Probable U6 snRNA-associated Sm-like protein LSm4 (lsm-4) in Caenorhabditis elegans

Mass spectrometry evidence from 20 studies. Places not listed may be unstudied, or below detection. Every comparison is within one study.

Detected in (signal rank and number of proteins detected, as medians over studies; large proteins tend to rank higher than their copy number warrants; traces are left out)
• L4 larva: rank 920 of 6000 (1 study)
• whole body: rank 980 of 5200 (6 studies, 700 to 3000)
• embryo: rank 740 of 1900 (1 study)
• whole organism: rank 1200 of 4500 (5 studies, 960 to 2400)
• whole animal: rank 1700 of 5000 (3 studies, 1200 to 1900)
• gonad: rank 1400 of 2500 (1 study)
• dauer larva: rank 1700 of 3100 (1 study)
• larva: rank 1900 of 3300 (1 study)
• young adult: rank 2400 of 5200 (2 studies, 1800 to 2900)

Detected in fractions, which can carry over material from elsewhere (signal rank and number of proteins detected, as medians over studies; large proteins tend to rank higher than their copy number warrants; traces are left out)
• L4 larva, mitochondria: rank 840 of 5900 (1 study)

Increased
• whole adult C. elegans worms | day 5 vs day 1 of adulthood, wild type | 1.7-fold (n=4)

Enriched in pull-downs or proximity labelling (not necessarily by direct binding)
• GFP-Trap pull-downs from Caenorhabditis elegans | GCN-1 pull-down vs N2 control | quantified only in GCN-1 IP (n=3)
• oligo(dT) pull-downs from young adult vhl-1(ok161) mutant Caenorhabditis elegans worms | UV-crosslinked vs non-crosslinked oligo(dT) capture, vhl-1(ok161) mutant | quantified only in vhl-1 crosslinked (n=2)

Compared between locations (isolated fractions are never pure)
• Caenorhabditis elegans | gonad vs intestine, single-worm tissue | 5.7-fold higher (n=6)
• Caenorhabditis elegans | gonad vs intestine, tissue pooled from five worms | 6-fold higher (n=4)